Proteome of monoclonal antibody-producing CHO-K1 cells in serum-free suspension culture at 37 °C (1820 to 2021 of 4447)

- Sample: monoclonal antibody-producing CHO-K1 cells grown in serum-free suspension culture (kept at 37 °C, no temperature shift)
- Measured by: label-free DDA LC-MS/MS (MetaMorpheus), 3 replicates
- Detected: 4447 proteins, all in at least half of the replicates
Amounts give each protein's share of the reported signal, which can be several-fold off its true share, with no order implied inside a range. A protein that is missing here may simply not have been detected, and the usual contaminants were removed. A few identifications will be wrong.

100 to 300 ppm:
Low molecular weight phosphotyrosine protein phosphatase (Acp1) [G3HBH4]; Acyl-CoA synthetase family member 3 (Acsf3) [G3GRS3]; Adhesion regulating molecule 1 (Adrm1) [G3HGW5]; Cell division protein kinase 5 (Cdk5) [G3HB69]; Chloride channel CLIC-like protein 1 (Clcc1) [G3IC73]; RNA polymerase II subunit A C-terminal domain phosphatase (Ctdp1) [G3HCQ6]; EEF1A lysine and N-terminal methyltransferase (Eef1aknmt) [G3GZJ7]; Elongator complex protein 4 (Elp4) [G3GZA7]; EPM2A-interacting protein 1 (Epm2aip1) [G3HTA6]; peptidylprolyl isomerase (Fkbp5) [G3HZU7]; GRIP and coiled-coil domain containing 2 (Gcc2) [G3HJ09]; Putative RNA-binding protein 15 (H671_1g1217) [G3IKP7]; RNA-binding protein PNO1 (H671_1g1784) [G3HEG1]; RNA binding motif protein 4 (H671_3g10081) [G3I4K9]; 3-hydroxyisobutyryl-CoA hydrolase (Hibch) [G3IHA0]; HIRA-interacting protein 3 (Hirip3) [G3I4I2]; Short chain dehydrogenase/reductase family 42E member 1 (I79_000292) [G3GRN7]; Heterogeneous nuclear ribonucleoprotein A3-like 1 (I79_000386) [G3GS73]; RalBP1-associated Eps domain-containing protein 1 (I79_001969) [G3GW54].
ethanolamine-phosphate cytidylyltransferase (I79_002405) [G3GXB5]; Eukaryotic translation initiation factor 3 subunit H (I79_003561) [G3H0A7]; Protein farnesyltransferase/geranylgeranyltransferase type-1 subunit alpha (I79_004002) [G3H1H6]; Ataxin-2 (I79_004263) [G3H292]; Kinesin light chain (I79_004696) [G3H381]; RNA-binding protein 10 (I79_004977) [G3H3Y6]; DNA replication complex GINS protein PSF1 (I79_006115) [G3H6Z1]; Glia maturation factor (I79_006250) [G3H7C1]; Saccharopine dehydrogenase-like oxidoreductase (I79_006371) [G3H7N6]; Importin subunit alpha (I79_006766) [G3H8Q6]; Protein FAM98A (I79_009098) [G3HEV1]; Large ribosomal subunit protein eL42 (I79_009931) [G3HH35]; Cold shock domain-containing protein E1 (I79_010806) [G3HJG1]; Large ribosomal subunit protein eL30 (I79_011057) [G3HK42]; Rab GTPase-activating protein 1 (I79_011562) [G3HLH3]; Flavin reductase (I79_012403) [G3HNR0]; Estradiol 17-beta-dehydrogenase 8 (I79_013175) [G3HQR9]; protein disulfide-isomerase (I79_014742) [G3HUX2]; Prefoldin subunit 3 (I79_014862) [G3HV83].
Biorientation of chromosomes in cell division protein 1-like (I79_015721) [G3HXJ8]; Vesicle-associated membrane protein-associated protein A (I79_016331) [G3HZ36]; UBX domain-containing protein 1 (I79_016735) [G3I059]; WD repeat-containing protein 26 (I79_017022) [G3I0Y0]; E2 ubiquitin-conjugating enzyme (I79_017697) [G3I2Q4]; NADH dehydrogenase [ubiquinone] 1 alpha subcomplex subunit 3 (I79_017845) [G3I345]; Transcription initiation factor IIB (I79_018233) [G3I458]; Outer mitochondrial transmembrane helix translocase (I79_018588) [G3I542]; Protein Red (I79_018635) [G3I591]; LEM domain-containing protein 2 (I79_019226) [G3I6U8]; Dynactin subunit 1 (I79_019613) [G3I7W4]; GTPase-activating protein and VPS9 domain-containing protein 1 (I79_019943) [G3I8R5]; Ras-related protein Rab-6A (I79_020378) [G3I9W7]; 2-oxoisovalerate dehydrogenase subunit alpha (I79_020429) [G3IA13]; Ribosome maturation protein SBDS (I79_023156) [G3IH72]; Microfibrillar-associated protein 1 (Mfap1) [G3H0T7]; 28S ribosomal protein S22, mitochondrial (Mrps22) [G3GSW2]; Myeloid derived growth factor (Mydgf) [G3HCH0]; NADH dehydrogenase [ubiquinone] 1 alpha subcomplex subunit 7 (Ndufa7) [G3I5R3].
Nucleolar protein 11 (Nol11) [G3HCS8]; Nucleolar protein 8 (Nol8) [G3HP25]; Polysaccharide biosynthesis domain containing 1 (Pbdc1) [G3HUE5]; Phosducin like (Pdcl) [G3HLG7]; ATP-dependent 6-phosphofructokinase (Pfkp) [G3GR86]; Nuclear inhibitor of protein phosphatase 1 (Ppp1r8) [G3H203]; Exopolyphosphatase PRUNE1 isoform X1 (Prune1) [G3H2Y2]; Phosphatidate cytidylyltransferase, mitochondrial (Tamm41) [G3HVG5].

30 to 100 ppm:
Acyl-CoA dehydrogenase family member 10 (Acad10) [G3H290]; ADP-dependent glucokinase (Adpgk) [G3HEJ5]; A-kinase anchor protein 8 (Akap8) [G3HM63]; Armadillo repeat containing X-linked 3 (Armcx3) [G3ID11]; Ubiquitin-like-conjugating enzyme ATG3 (Atg3) [G3H088]; ATP synthase protein 8 (ATP8) [Q27PQ1]; D-beta-hydroxybutyrate dehydrogenase, mitochondrial (Bdh1) [G3GSJ7]; CD109 antigen (Cd109) [G3HH37]; DDB1- and CUL4-associated factor 11 (Dcaf11) [G3HDE7]; 5'-(N(7)-methylguanosine 5'-triphospho)-[mRNA] hydrolase (Dcp1a) [G3GUU4]; Eukaryotic translation initiation factor 4 gamma 3 (Eif4g3) [G3I488]; Elongator complex protein 5 (Elp5) [G3GY98]; ER membrane protein complex subunit 3 (Emc3) [G3GX34]; Transcription and mRNA export factor ENY2 (ENY2) [G3HAU8]; Endoplasmic reticulum-Golgi intermediate compartment protein (Ergic3) [G3HAQ9]; Endoplasmic reticulum lectin (Erlec1) [G3HFL2]; DNA replication complex GINS protein PSF3 (Gins3) [G3I2X6]; GIPC PDZ domain containing family member 1 (Gipc1) [G3HD20]; GMP reductase (Gmpr2) [G3HDD3]; G protein-coupled receptor class C group 5 member A (Gprc5a) [G3HB39]; glycogenin glucosyltransferase (Gyg1) [G3I0U4].
Activator of 90 kDa heat shock protein ATPase-like 2 (H671_1g3231) [G3I8E0]; Putative suppressor of SWI4 1 like protein (H671_4g12472) [G3H6E2]; Oxidoreductase HTATIP2 (Htatip2) [G3HE39]; RNA polymerase-associated protein LEO1 (I79_000125) [G3GRH6]; Coiled-coil-helix-coiled-coil-helix domain-containing protein 6 (I79_000302) [G3GRZ5]; Ras GTPase-activating protein-binding protein 1 (I79_000417) [G3GSA0]; Eukaryotic translation initiation factor 3 subunit B (I79_001691) [G3GVF4]; ADP-sugar pyrophosphatase (I79_001795) [G3GVP7]; Poly(A)-specific ribonuclease PARN (I79_002163) [G3GWN4]; Cytochrome b-c1 complex subunit Rieske, mitochondrial (I79_002252) [G3GWW7]; DNA-directed RNA polymerase subunit beta (I79_003445) [G3GZZ7]; U3 small nucleolar RNA-associated protein 25 homolog (I79_004438) [G3H2M2]; NF-kappa-B inhibitor-like protein 2 (I79_004459) [G3H2P1]; Putative cation-transporting ATPase 13A1 (I79_005059) [G3H459]; Cartilage intermediate layer protein 2 (I79_005065) [G3H465]; Myosin-IXb (I79_005156) [G3H4F5]; Pleiotropic regulator 1 (I79_005571) [G3H5I9]; Fibronectin type III domain-containing protein 3B (I79_005935) [G3H6H5]; non-specific serine/threonine protein kinase (I79_005953) [G3H6J1]; Four and a half LIM domains protein 1 (I79_005974) [G3H6K9]; Tudor domain-containing protein 7 (I79_006281) [G3H7F0].
Protein ELYS (I79_006372) [G3H7N7]; Eukaryotic translation initiation factor 3 subunit A (I79_006398) [G3H7R2]; Dystroglycan 1 (I79_006654) [G3H8F4]; Nck-associated protein 1 (I79_006673) [G3H8H3]; Nucleolar complex protein 3 homolog (I79_006990) [G3H9C3]; tRNA (guanine(26)-N(2))-dimethyltransferase (I79_007152) [G3H9S2]; ADP-ribosylhydrolase ARH3 (I79_007194) [G3H9W3]; ER membrane protein complex subunit 2 (I79_007552) [G3HAU3]; SLIT-ROBO Rho GTPase-activating protein 2 (I79_007602) [G3HAZ0]; Hematological and neurological expressed 1-like protein (I79_007934) [G3HBY2]; Pre-B-cell leukemia transcription factor-interacting protein 1 (I79_008020) [G3HC70]; Hepatoma-derived growth factor-related protein 2 (I79_008171) [G3HCG1]; Serine/threonine-protein kinase N1 (I79_008389) [G3HD16]; Dolichol-phosphate mannosyltransferase subunit 1 (I79_009096) [G3HEU9]; RNA helicase (I79_009173) [G3HF18]; dolichyl-phosphate beta-glucosyltransferase (I79_009637) [G3HGB3]; Pre-mRNA-processing factor 6 (I79_009902) [G3HH07]; N-acylneuraminate cytidylyltransferase (I79_009906) [G3HH11]; Exocyst complex component Sec8 (I79_009921) [G3HH26]; 60S ribosomal protein L37 (I79_010068) [G3HHG7]; Quinone oxidoreductase (I79_010937) [G3HJT5].
5'-nucleotidase domain-containing protein 1 (I79_010972) [G3HJW9]; Coiled-coil domain-containing protein 43 (I79_011599) [G3HLK9]; Vacuolar protein-sorting-associated protein 25 (I79_011730) [G3HLY6]; Cytochrome c oxidase subunit 6B1 (I79_012801) [G3HPT1]; Programmed cell death protein 10 (I79_012995) [G3HQ99]; Carboxypeptidase D (I79_013358) [G3HR95]; Solute carrier family 12 member 1 (I79_013558) [G3HRT6]; N-terminal amino-acid N(alpha)-acetyltransferase NatA (I79_013960) [G3HSW2]; Leucine-rich repeat flightless-interacting protein 2 (I79_014126) [G3HTA4]; Phosphoribosyl pyrophosphate synthetase-associated protein 1 (I79_014356) [G3HTX6]; C-terminal-binding protein 2 (I79_014918) [G3HVD1]; BRISC complex subunit Abro1 (I79_014922) [G3HVD5]; 60S ribosomal protein L32 (I79_015014) [G3HVL6]; Cleavage and polyadenylation specificity factor subunit 1 (I79_015349) [G3HWL7]; Protein scribble-like (I79_015381) [G3HWJ7]; SWI/SNF-related matrix-associated actin-dependent regulator of chromatin subfamily B member 1 (I79_015935) [G3HY10]; Serine palmitoyltransferase 1 (I79_016049) [G3HYC4]; Splicing factor U2AF subunit (I79_016120) [G3HYI7]; Isoaspartyl peptidase/L-asparaginase (I79_016752) [G3I075]; Large ribosomal subunit protein eL30 (I79_016755) [G3I078]; Peptidyl-prolyl cis-trans isomerase (I79_016855) [G3I0H0].
ATP synthase subunit f, mitochondrial (I79_017884) [G3I383]; NADH dehydrogenase [ubiquinone] iron-sulfur protein 8, mitochondrial (I79_018150) [G3I3X9]; protein kinase C (I79_018232) [G3I457]; Breast cancer anti-estrogen resistance protein 1 (I79_018424) [G3I4P1]; histidine--tRNA ligase (I79_018639) [G3I595]; Inositol 1,4,5-trisphosphate receptor type 3 (I79_019230) [G3I6V2]; Carboxylic ester hydrolase (I79_019629) [G3I7X7]; YLP motif-containing protein 1 (I79_020077) [G3I935]; Cytochrome b-c1 complex subunit 7 (I79_020129) [G3I994]; Replication factor C subunit 3 (I79_020413) [G3I9Z9]; SEC23-interacting protein (I79_020769) [G3IAY3]; Cullin-3 (I79_021472) [G3ICS3]; Phosphatidylinositol 3,4,5-trisphosphate 5-phosphatase 2 (I79_021504) [G3ICV1]; MICOS complex subunit (I79_021880) [G3IDU3]; Thyroid receptor-interacting protein 11 (I79_022396) [G3IF79]; Pre-mRNA-processing-splicing factor 8 (I79_024091) [G3IJQ5]; Enoyl-CoA hydratase, mitochondrial (I79_024352) [G3IKF1]; Carnosine N-methyltransferase (I79_024686) [G3ILC2]; Alpha-1,4 glucan phosphorylase (I79_024724) [G3ILF9]; Tyrosine-protein kinase (Jak1) [G3HY52]; Histone H1.2 (LOC100752904) [G3HDU1].
Dynein light chain (LOC100755794) [G3I9M5]; Enoyl-[acyl-carrier-protein] reductase, mitochondrial (Mecr) [G3H1X7]; Mitochondrial intermediate peptidase (Mipep) [G3H8R2]; 55 kDa erythrocyte membrane protein (Mpp1) [G3HV90]; Large ribosomal subunit protein bL17m (Mrpl17) [G3IDE2]; Small ribosomal subunit protein uS10m (Mrps10) [G3HR54]; Diphosphomevalonate decarboxylase (Mvd) [G3GRT8]; ATP-dependent (S)-NAD(P)H-hydrate dehydratase (Naxd) [G3I1T8]; Kinetochore protein NDC80 (Ndc80) [G3HXF9]; N-ribosyldihydronicotinamide:quinone reductase 2 (Nqo2) [G3IEG3]; 5-methylcytosine rRNA methyltransferase NSUN4 (Nsun4) [G3GYM9]; NudC domain containing 3 (Nudcd3) [G3HMA9]; Peflin (Pef1) [G3H1W2]; Protein pelota homolog (Pelo) [G3HDZ6]; protein-serine/threonine phosphatase (Ppm1b) [G3GV48]; Polyglutamine-binding protein 1 (Pqbp1) [G3HNC8]; Prolactin regulatory element-binding protein (Preb) [G3GXS8]; PTTG1 interacting protein (Pttg1ip) [G3H8Z6]; Ribonuclease P protein subunit like protein (Rpp30) [G3H3V1]; N-terminal kinase-like protein (Scyl1) [G3IGT2]; protein-histidine N-methyltransferase (Setd3) [G3HIW3].
Sphingomyelin phosphodiesterase 4 (Smpd4) [G3HG08]; Vacuolar-sorting protein SNF8 (Snf8) [G3HJN4]; ATP-dependent RNA helicase SUPV3L1, mitochondrial (Supv3l1) [G3H6T7]; FAST kinase domain-containing protein 4 (Tbrg4) [G3HMC7]; THO complex 5 (Thoc5) [G3HP10]; TPX2 microtubule nucleation factor (Tpx2) [G3HEA6]; tRNA (guanine(26)-N(2))-dimethyltransferase (Trmt1) [G3HCY7]; Uveal autoantigen with coiled-coil domains and ankyrin repeats (Uaca) [G3H3R3]; Valine--tRNA ligase, mitochondrial (Vars2) [G3HQP2]; Bromodomain and WD repeat-containing protein 2 (Wdr11) [G3ICS0]; 5'-3' exoribonuclease 1 (Xrn1) [G3GSY8].